**Serine/threonine protein phosphatase 2A 59 kDa regulatory subunit B' eta isoform (B'ETA), Arabidopsis thaliana [Q9LU89]**

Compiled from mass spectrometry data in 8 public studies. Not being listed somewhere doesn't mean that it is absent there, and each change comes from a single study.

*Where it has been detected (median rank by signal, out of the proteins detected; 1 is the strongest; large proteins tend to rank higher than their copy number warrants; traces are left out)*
- root [#3000 of 7600 (3 studies, 2000 to 3300)]
- whole plant [#3300 of 8400 (2 studies, 2800 to 3700)]

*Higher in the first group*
- nitrogen starvation vs control with nitrogen, in atg5 knockout — Arabidopsis thaliana plants — 1.5× (n=4)

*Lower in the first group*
- nitrogen starvation vs control with nitrogen, in atg7 knockout — Arabidopsis thaliana plants — 1.6× (n=4)

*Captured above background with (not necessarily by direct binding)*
- CASP1-TurboID vs cytosolic TurboID — streptavidin pull-downs from roots of Arabidopsis thaliana seedlings fed biotin — 8.8× (n=3)
- TurboID-ROP6 pull-down vs TurboID-YFP alone, both mock-treated — streptavidin pull-downs from 7-day-old Arabidopsis thaliana seedlings expressing TurboID-Venus-ROP6 vs streptavidin pull-downs from 7-day-old Arabidopsis thaliana seedlings expressing TurboID-YFP — 5.5× (n=3)

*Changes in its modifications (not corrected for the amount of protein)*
- K41 ubiquitination (K-ε-GG) (Q9LU89): dexamethasone (10 µM, 6 h, VND7 induction) vs mock, in VND7-VP16-GR line — 10-day-old Arabidopsis thaliana seedlings — 1.9× higher (n=4)